**thrS (Threonine--tRNA ligase) in Helicobacter pylori**

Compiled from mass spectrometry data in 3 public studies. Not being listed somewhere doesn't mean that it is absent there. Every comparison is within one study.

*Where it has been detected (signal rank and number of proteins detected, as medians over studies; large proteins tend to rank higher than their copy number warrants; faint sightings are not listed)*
- cultured cells [no. 260 of 1100 (2 studies, 160 to 350)]

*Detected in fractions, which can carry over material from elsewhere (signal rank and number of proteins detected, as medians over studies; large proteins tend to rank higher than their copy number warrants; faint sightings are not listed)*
- cultured cells, shaving supernatant [no. 220 of 800 (1 study)]

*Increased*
- luteolin (32 ug/ml, 24 h) vs DMSO [Helicobacter pylori ATCC 43504 cultures]: 2.1-fold (n=3)